CELE_F08D12.7 – T20D4.11-like domain-containing protein, Caenorhabditis elegans

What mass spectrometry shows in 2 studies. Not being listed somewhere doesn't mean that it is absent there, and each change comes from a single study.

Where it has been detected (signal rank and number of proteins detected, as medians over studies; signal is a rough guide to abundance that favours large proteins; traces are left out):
- adult worm  no. 1100 of 1900 (1 study)

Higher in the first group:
- adult day 10 vs adult day 5 — single whole adult Caenorhabditis elegans worms — 2x (n=10)
- day 5 vs day 1 of adulthood, wild type — whole adult C. elegans worms — 2.3x (n=4)
- day 15 vs day 1 of adulthood, wild type — whole adult C. elegans worms — 6x (n=4)

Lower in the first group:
- mobility class C vs mobility class A — single whole aged Caenorhabditis elegans worms — 3.7x (n=10)
- mobility class C vs mobility class B — single whole aged Caenorhabditis elegans worms — 3.4x (n=10)